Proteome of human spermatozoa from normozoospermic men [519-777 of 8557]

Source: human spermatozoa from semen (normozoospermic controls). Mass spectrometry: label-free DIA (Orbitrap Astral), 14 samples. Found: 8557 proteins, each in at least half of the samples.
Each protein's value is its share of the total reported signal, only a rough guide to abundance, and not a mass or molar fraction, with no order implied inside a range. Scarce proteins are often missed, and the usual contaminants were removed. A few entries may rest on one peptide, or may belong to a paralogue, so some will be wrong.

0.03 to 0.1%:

| gene name | description |
| --- | --- |
| AAAS | Aladin |
| ACADVL | Very long-chain specific acyl-CoA dehydrogenase, mitochondrial |
| ACTN1 | Alpha-actinin-1 |
| ACTR1A | Alpha-centractin |
| AGRN | Agrin |
| AK8 | Adenylate kinase 8 |
| ANXA2 | Annexin A2 |
| ARL8B | ADP-ribosylation factor-like protein 8B |
| ART3 | Ecto-ADP-ribosyltransferase 3 |
| ASAH1 | Acid ceramidase |
| AZGP1 | Zinc-alpha-2-glycoprotein |
| BAG5 | BAG family molecular chaperone regulator 5 |
| BAG6 | Large proline-rich protein BAG6 |
| BANF2 | Barrier-to-autointegration factor-like protein |
| BLVRB | Flavin reductase (NADPH) |
| CLTCL1 | Clathrin heavy chain 2 |
| CLXN | Calaxin |
| CNIH4 | Protein cornichon homolog 4 |
| COPA | Coatomer subunit alpha |
| CORO1B | Coronin-1B |
| COX7C | Cytochrome c oxidase subunit 7C, mitochondrial |
| CPVL | Probable serine carboxypeptidase CPVL |
| CRYAB | Alpha-crystallin B chain |
| CTSF | Cathepsin F |
| CUL3 | Cullin-3 |
| CUTC | Copper homeostasis protein cutC homolog |
| DIABLO | Diablo IAP-binding mitochondrial protein |
| DNAI2 | Dynein axonemal intermediate chain 2 |
| DNAJA4 | DnaJ homolog subfamily A member 4 |
| DNAJB13 | DnaJ homolog subfamily B member 13 |
| DPCD | Protein DPCD |
| DSTN | Destrin |
| DYNLT2 | Dynein light chain Tctex-type protein 2 |
| ECI2 | Enoyl-CoA delta isomerase 2 |
| EIF6 | Eukaryotic translation initiation factor 6 |
| FHL1 | Four and a half LIM domains protein 1 |
| G6PD | Glucose-6-phosphate 1-dehydrogenase |
| GFPT2 | Glutamine--fructose-6-phosphate aminotransferase [isomerizing] 2 |
| GLB1L | Beta-galactosidase-1-like protein |
| GLRX3 | Glutaredoxin-3 |
| GNB2 | Guanine nucleotide-binding protein G(I)/G(S)/G(T) subunit beta-2 |
| GOT1 | Aspartate aminotransferase, cytoplasmic |
| GRHPR | Glyoxylate reductase/hydroxypyruvate reductase |
| HPRT1 | Hypoxanthine-guanine phosphoribosyltransferase |
| HSPA9 | Stress-70 protein, mitochondrial |
| IARS1 | Isoleucine--tRNA ligase, cytoplasmic |
| IDH3B | Isocitrate dehydrogenase [NAD] subunit beta, mitochondrial |
| ISOC2 | Isochorismatase domain-containing protein 2 |
| IZUMO2 | Izumo sperm-egg fusion protein 2 |
| KPNA2 | Importin subunit alpha-1 |
| LIPG | Endothelial lipase |
| LYPLA1 | Acyl-protein thioesterase 1 |
| MAD2L1 | Mitotic spindle assembly checkpoint protein MAD2A |
| MAL2 | Protein MAL2 |
| MARS1 | Methionine--tRNA ligase, cytoplasmic |
| MLEC | Malectin |
| MLF1 | Myeloid leukemia factor 1 |
| MYADM | Myeloid-associated differentiation marker |
| MYG1 | MYG1 exonuclease |
| NANS | N-acetylneuraminate-9-phosphate synthase |
| NARS1 | Asparagine--tRNA ligase, cytoplasmic |
| NUP205 | Nuclear pore complex protein Nup205 |
| NUP210 | Nuclear pore membrane glycoprotein 210 |
| NUP54 | Nucleoporin p54 |
| ODAD2 | Outer dynein arm-docking complex subunit 2 |
| OPLAH | 5-oxoprolinase |
| PCYOX1 | Prenylcysteine oxidase 1 |
| PCYT2 | Ethanolamine-phosphate cytidylyltransferase |
| PEX11B | Peroxisomal membrane protein 11B |
| PGP | Glycerol-3-phosphate phosphatase |
| PPIB | Peptidyl-prolyl cis-trans isomerase B |
| PRMT5 | Protein arginine N-methyltransferase 5 |
| PRSS54 | Inactive serine protease 54 |
| PSMB5 | Proteasome subunit beta type-5 |
| PSMC3 | 26S proteasome regulatory subunit 6A |
| PSMC4 | 26S proteasome regulatory subunit 6B |
| PSMD5 | 26S proteasome non-ATPase regulatory subunit 5 |
| PSMD6 | 26S proteasome non-ATPase regulatory subunit 6 |
| PSMD7 | 26S proteasome non-ATPase regulatory subunit 7 |
| RAB5A | Ras-related protein Rab-5A |
| RAC1 | Ras-related C3 botulinum toxin substrate 1 |
| RACK1 | Small ribosomal subunit protein RACK1 |
| RPL6 | Large ribosomal subunit protein eL6 |
| RPLP2 | Large ribosomal subunit protein P2 |
| RPSA | Small ribosomal subunit protein uS2 |
| S100A9 | Protein S100-A9 |
| SLC25A1 | Tricarboxylate transport protein, mitochondrial |
| SLC25A11 | Mitochondrial 2-oxoglutarate/malate carrier protein |
| SLC2A14 | Solute carrier family 2, facilitated glucose transporter member 14 |
| SLC39A3 | Zinc transporter ZIP3 |
| SLCO6A1 | Solute carrier organic anion transporter family member 6A1 |
| SMPD4 | Sphingomyelin phosphodiesterase 4 |
| SPATA32 | Spermatogenesis-associated protein 32 |
| SPATA6 | Spermatogenesis-associated protein 6 |
| TBL2 | Transducin beta-like protein 2 |
| TMCO2 | Transmembrane and coiled-coil domain-containing protein 2 |
| TRAF3 | TNF receptor-associated factor 3 |
| TRIM42 | Tripartite motif-containing protein 42 |
| TSKS | Testis-specific serine kinase substrate |
| TSSK6 | Testis-specific serine/threonine-protein kinase 6 |
| TUBB | Tubulin beta chain |
| TXNL1 | Thioredoxin-like protein 1 |
| UMOD | Uromodulin |
| USO1 | General vesicular transport factor p115 |
| USP14 | Ubiquitin carboxyl-terminal hydrolase 14 |
| USP5 | Ubiquitin carboxyl-terminal hydrolase 5 |
| VAPA | Vesicle-associated membrane protein-associated protein A |
| VAT1 | Synaptic vesicle membrane protein VAT-1 homolog |
| VKORC1L1 | Vitamin K epoxide reductase complex subunit 1-like protein 1 |
| WFDC8 | WAP four-disulfide core domain protein 8 |
| YWHAG | 14-3-3 protein gamma |

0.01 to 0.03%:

| gene name | name |
| --- | --- |
| AARS1 | Alanine--tRNA ligase, cytoplasmic |
| ACAA2 | 3-ketoacyl-CoA thiolase, mitochondrial |
| ACAD9 | Complex I assembly factor ACAD9, mitochondrial |
| ACOT13 | Acyl-coenzyme A thioesterase 13 |
| ACTG1 | Actin, cytoplasmic 2 |
| ADAM32 | Disintegrin and metalloproteinase domain-containing protein 32 |
| AIFM1 | Apoptosis-inducing factor 1, mitochondrial |
| ALDH1A3 | Retinaldehyde dehydrogenase 3 |
| ANXA1 | Annexin A1 |
| AP2B1 | AP-2 complex subunit beta |
| APOO | MICOS complex subunit MIC26 |
| ATP1A3 | Sodium/potassium-transporting ATPase subunit alpha-3 |
| ATP2A2 | Sarcoplasmic/endoplasmic reticulum calcium ATPase 2 |
| CAPZA1 | F-actin-capping protein subunit alpha-1 |
| CBR1 | Carbonyl reductase [NADPH] 1 |
| CBY2 | Protein chibby homolog 2 |
| CDRT15 | CMT1A duplicated region transcript 15 protein |
| CFAP57 | Cilia- and flagella-associated protein 57 |
| CLMN | Calmin |
| CLTA | Clathrin light chain A |
| COPS4 | COP9 signalosome complex subunit 4 |
| CST3 | Cystatin-C |
| CT83 | Kita-kyushu lung cancer antigen 1 |
| CTSD | Cathepsin D |
| CYLC2 | Cylicin-2 |
| DCDC2C | Doublecortin domain-containing protein 2C |
| DCTN1 | Dynactin subunit 1 |
| DDB1 | DNA damage-binding protein 1 |
| DEFB105A | Beta-defensin 105 |
| DNAH10 | Dynein axonemal heavy chain 10 |
| DNAH12 | Dynein axonemal heavy chain 12 |
| DNAH6 | Dynein axonemal heavy chain 6 |
| DNAI1 | Dynein axonemal intermediate chain 1 |
| DNAL4 | Dynein axonemal light chain 4 |
| EDDM3B | Epididymal secretory protein E3-beta |
| EEF1B2 | Elongation factor 1-beta |
| EFCAB6 | EF-hand calcium-binding domain-containing protein 6 |
| EIF3E | Eukaryotic translation initiation factor 3 subunit E |
| ENKUR | Enkurin |
| EPRS1 | Bifunctional glutamate/proline--tRNA ligase |
| ERG28 | Ergosterol biosynthetic protein 28 homolog |
| ERGIC1 | Endoplasmic reticulum-Golgi intermediate compartment protein 1 |
| ERLIN1 | Erlin-1 |
| ESD | S-formylglutathione hydrolase |
| FAF2 | FAS-associated factor 2 |
| FAHD2A | Oxaloacetate tautomerase FAHD2A, mitochondrial |
| FAM209A | Protein FAM209A |
| FARSB | Phenylalanine--tRNA ligase beta subunit |
| FKBP4 | Peptidyl-prolyl cis-trans isomerase FKBP4 |
| G6PC3 | Glucose-6-phosphatase 3 |
| GET3 | ATPase GET3 |
| GMPPB | Mannose-1-phosphate guanylyltransferase catalytic subunit beta |
| GNA13 | Guanine nucleotide-binding protein subunit alpha-13 |
| H2AX | Histone H2AX |
| HDDC2 | 5'-deoxynucleotidase HDDC2 |
| HINT2 | Adenosine 5'-monophosphoramidase HINT2 |
| IDH1 | Isocitrate dehydrogenase [NADP] cytoplasmic |
| IDH2 | Isocitrate dehydrogenase [NADP], mitochondrial |
| KARS1 | Lysine--tRNA ligase |
| KPNA3 | Importin subunit alpha-4 |
| LDHB | L-lactate dehydrogenase B chain |
| LIPI | Lipase member I |
| LPL | Lipoprotein lipase |
| LRRCC1 | Leucine-rich repeat and coiled-coil domain-containing protein 1 |
| LZTFL1 | Leucine zipper transcription factor-like protein 1 |
| MFGE8 | Lactadherin |
| MOGS | Mannosyl-oligosaccharide glucosidase |
| MPC1L | Mitochondrial pyruvate carrier 1-like protein |
| MPC2 | Mitochondrial pyruvate carrier 2 |
| MT-ATP6 | ATP synthase F(0) complex subunit a |
| MTX1 | Metaxin-1 |
| MYCBP | c-Myc-binding protein |
| MYL12B/MYL12A | Myosin regulatory light chain 12B |
| MYL6 | Myosin light polypeptide 6 |
| NAPA | Alpha-soluble NSF attachment protein |
| NDUFA10 | NADH dehydrogenase [ubiquinone] 1 alpha subcomplex subunit 10, mitochondrial |
| NDUFA9 | NADH dehydrogenase [ubiquinone] 1 alpha subcomplex subunit 9, mitochondrial |
| NDUFB4 | NADH dehydrogenase [ubiquinone] 1 beta subcomplex subunit 4 |
| NFS1 | Cysteine desulfurase |
| NGLY1 | Peptide-N(4)-(N-acetyl-beta-glucosaminyl)asparagine amidase |
| NRDC | Nardilysin |
| NUCB2 | Nucleobindin-2 |
| NUP35 | Nucleoporin NUP35 |
| NUP98 | Nuclear pore complex protein Nup98-Nup96 |
| ODAD4 | Outer dynein arm-docking complex subunit 4 |
| PA2G4 | Proliferation-associated protein 2G4 |
| PAFAH1B3 | Platelet-activating factor acetylhydrolase IB subunit alpha1 |
| PDCD6IP | Programmed cell death 6-interacting protein |
| PFN3 | Profilin-3 |
| PGAM1 | Phosphoglycerate mutase 1 |
| PGAM5 | Serine/threonine-protein phosphatase PGAM5, mitochondrial |
| PITRM1 | Presequence protease, mitochondrial |
| POR | NADPH--cytochrome P450 reductase |
| PPP4R1 | Serine/threonine-protein phosphatase 4 regulatory subunit 1 |
| PPP6C | Serine/threonine-protein phosphatase 6 catalytic subunit |
| PRM2 | Protamine-2 |
| PSMA6 | Proteasome subunit alpha type-6 |
| PSMA8 | Proteasome subunit alpha-type 8 |
| PSMB6 | Proteasome subunit beta type-6 |
| PSMC5 | 26S proteasome regulatory subunit 8 |
| PSMD12 | 26S proteasome non-ATPase regulatory subunit 12 |
| PSME1 | Proteasome activator complex subunit 1 |
| PTGES3 | Prostaglandin E synthase 3 |
| PTPMT1 | Phosphatidylglycerophosphatase and protein-tyrosine phosphatase 1 |
| PYGB | Glycogen phosphorylase, brain form |
| RAB11B | Ras-related protein Rab-11B |
| RAB6B | Ras-related protein Rab-6B |
| RCN2 | Reticulocalbin-2 |
| RDX | Radixin |
| RNPEP | Aminopeptidase B |
| RPL22 | Large ribosomal subunit protein eL22 |
| RPS13 | Small ribosomal subunit protein uS15 |
| RPS15A | Small ribosomal subunit protein uS8 |
| RPS4X | Small ribosomal subunit protein eS4, X isoform |
| RPS6 | Small ribosomal subunit protein eS6 |
| SCAMP4 | Secretory carrier-associated membrane protein 4 |
| SEC61A2 | Protein transport protein Sec61 subunit alpha isoform 2 |
| SEPTIN10 | Septin-10 |
| SEPTIN11 | Septin-11 |
| SEPTIN12 | Septin-12 |
| SFN | 14-3-3 protein sigma |
| SH3GLB1 | Endophilin-B1 |
| SLC26A8 | Testis anion transporter 1 |
| SND1 | Staphylococcal nuclease domain-containing protein 1 |
| SPATA19 | Spermatogenesis-associated protein 19, mitochondrial |
| SPATA31H1 | Spermatogenesis-associated protein 31H1 |
| SPATC1 | Speriolin |
| SPINT3 | Kunitz-type protease inhibitor 3 |
| SPMIP5 | Sperm-associated microtubule inner protein 5 |
| SULT2B1 | Sulfotransferase 2B1 |
| TEKTIP1 | Tektin bundle-interacting protein 1 |
| TKTL1 | Transketolase-like protein 1 |
| TMEM239 | Transmembrane protein 239 |
| TMEM33 | Transmembrane protein 33 |
| TOMM40 | Mitochondrial import receptor subunit TOM40 homolog |
| TPT1 | Translationally-controlled tumor protein |
| TSFM | Elongation factor Ts, mitochondrial |
| UBA6 | Ubiquitin-like modifier-activating enzyme 6 |
| UBR4 | E3 ubiquitin-protein ligase UBR4 |
| UBXN6 | UBX domain-containing protein 6 |
| UCHL3 | Ubiquitin carboxyl-terminal hydrolase isozyme L3 |
| VAV2 | Guanine nucleotide exchange factor VAV2 |
| VIM | Vimentin |
| VPS35 | Vacuolar protein sorting-associated protein 35 |
| WARS1 | Tryptophan--tRNA ligase, cytoplasmic |
| WDR77 | Methylosome protein WDR77 |
| XPNPEP1 | Xaa-Pro aminopeptidase 1 |
| ZPBP2 | Zona pellucida-binding protein 2 |